Title: Prostacyclin synthase (Ptgis) in Rattus norvegicus [Q62969]

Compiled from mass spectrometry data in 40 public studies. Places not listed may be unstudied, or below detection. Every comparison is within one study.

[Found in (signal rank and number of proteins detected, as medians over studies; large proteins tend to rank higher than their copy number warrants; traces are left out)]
- cardiomyocyte-neuron co-culture  rank 140 of 2500 (1 study)
- cardiac fibroblasts  rank 180 of 2800 (1 study)
- tendon  rank 81 of 220 (1 study)
- Sertoli cells  rank 420 of 4400 (1 study)
- cochlea  rank 360 of 2000 (1 study)
- cardiomyocytes  rank 760 of 3500 (4 studies, 210 to 790)
- right atrium  rank 1200 of 5700 (1 study)
- atrial cardiomyocytes  rank 1100 of 4400 (1 study)
- prostate  rank 1000 of 3900 (1 study)
- left atrium  rank 1200 of 5600 (1 study)
- lung  rank 1200 of 5100 (3 studies, 1200 to 1800)
- heart ventricle  rank 890 of 2100 (1 study)
- heart  rank 1400 of 4300 (8 studies, middle half 1200 to 2000)
- astrocytes  rank 1400 of 3700 (1 study)
- left ventricle  rank 1700 of 5400 (1 study)
- right ventricle  rank 1800 of 5300 (1 study)
- heart left ventricle  rank 1500 of 3600 (2 studies)
- biotube graft  rank 1000 of 1600 (1 study)
- colon  rank 1100 of 1800 (1 study)
- RCS cells  rank 1500 of 3400 (1 study)
- primitive heart tube  rank 2400 of 7100 (1 study)
- testis  rank 1900 of 2900 (3 studies, 1700 to 3200)
- bone marrow mesenchymal stromal cells  rank 3300 of 7300 (1 study)
- neurointermediate lobe of pituitary  rank 4000 of 7400 (2 studies, 3500 to 4600)
- trigeminal ganglion  rank 3300 of 4800 (1 study)
- heart primordium  rank 4200 of 7200 (1 study)
- spinal cord  rank 4500 of 7100 (1 study)

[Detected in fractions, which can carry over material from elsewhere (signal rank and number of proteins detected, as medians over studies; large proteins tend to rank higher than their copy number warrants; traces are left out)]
- cardiomyocytes, membranes and myofilaments  rank 48 of 1500 (1 study)
- right ventricle, mitochondria  rank 520 of 2500 (1 study)

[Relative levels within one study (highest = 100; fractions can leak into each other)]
- lung 100, testis 43, kidney 16
- microvascular fragment spheroids 100, angiotumoroids 30

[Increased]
- angiotumoroids of primary rat breast tumor cells co-cultured with adipose-derived microvascular fragments in low-attachment culture vs spheroids of primary rat breast tumor cells grown in low-attachment culture | angiotumoroid (tumor cells plus microvascular fragments) vs tumor cell spheroid | quantified only in Angiotumoroid (n=4)
- heart tissue of rats | 15 days vs day of myocardial infarction, untreated | quantified only in MI day 15 (n=3)
- left ventricle of heart of adult male Wistar rats | LPS-induced septic shock vs saline control | 1.8-fold (n=6)

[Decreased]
- angiotumoroids of primary rat breast tumor cells co-cultured with adipose-derived microvascular fragments in low-attachment culture vs spheroids of rat adipose-derived microvascular fragments grown in low-attachment culture | angiotumoroid (tumor cells plus microvascular fragments) vs microvascular fragment spheroid | 3.3-fold (n=4)

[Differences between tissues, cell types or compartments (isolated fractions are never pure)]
- Rattus norvegicus | lung vs kidney | 5.7-fold higher (n=4)
- heart tissue of rats | right atrium vs right ventricle | 1.9-fold higher (n=3)